== Homo sapiens PABPC5 – Polyadenylate-binding protein 5 [Q96DU9] ==

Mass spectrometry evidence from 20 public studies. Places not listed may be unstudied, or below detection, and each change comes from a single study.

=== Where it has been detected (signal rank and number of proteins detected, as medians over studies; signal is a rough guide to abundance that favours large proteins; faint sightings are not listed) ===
  decidua  no. 390 of 1900 (1 study)
  testis  no. 470 of 2000 (1 study)
  chorionic villi  no. 440 of 1500 (1 study)
  Mast97 cells  no. 1200 of 8700 (1 study)
  MAST109 cells  no. 1400 of 8700 (1 study)
  KCNR cells  no. 1500 of 8700 (1 study)
  hCMEC/D3 cells  no. 930 of 3200 (1 study)
  Caki-1 cells  no. 910 of 2200 (1 study)
  LNCaP AI cells  no. 2000 of 6700 (1 study)
  C-33 A cells  no. 940 of 1400 (1 study)
  OCI cells  no. 1600 of 2900 (1 study)
  U2OS cells  no. 3700 of 6800 (2 studies, 1700 to 5700)
  blastocyst  no. 3700 of 5800 (1 study)
  LNCaP cells  no. 4900 of 8800 (1 study)
  PC-3 cells  no. 5300 of 9000 (1 study)
  Merkel cell carcinoma xenograft tumor (Homo sapiens with Mus musculus)  no. 6300 of 11000 (1 study)
  iPSC-derived dopaminergic neurons  no. 6100 of 8800 (1 study)

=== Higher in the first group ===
  embryoid bodies differentiated from human HS980 embryonic stem cells vs human HS980 embryonic stem cells | embryoid body differentiation vs undifferentiated stem cells | 1.9-fold (n=3)
  H9 human embryonic stem cells differentiating into induced neurons by NGN2 induction | day 1 vs day 0 of neuronal differentiation | 11-fold (n=2)
  H9 human embryonic stem cells differentiating into induced neurons by NGN2 induction | day 2 vs day 0 of neuronal differentiation | 12-fold (n=2)
  H9 human embryonic stem cells differentiating into induced neurons by NGN2 induction | day 4 vs day 0 of neuronal differentiation | 9.2-fold (n=2)
  H9 human embryonic stem cells differentiating into induced neurons by NGN2 induction | day 6 vs day 0 of neuronal differentiation | 6.9-fold (n=2); this study has 3 more such comparisons
  human iPSC-derived cells carrying doxycycline-inducible NGN2, cultured feeder-free | day 7 of neuronal induction vs undifferentiated iPSCs | quantified only in Day 7 neurons (n=3)
  human KOLF2.1J iPSCs differentiated into neurons in culture | day 3 of neuronal differentiation vs undifferentiated iPSCs | quantified only in day 3 (n=5)

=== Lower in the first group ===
  human HEK293T cells | abasic-modified miR-34a vs negative control siRNA | 1.4-fold (n=5)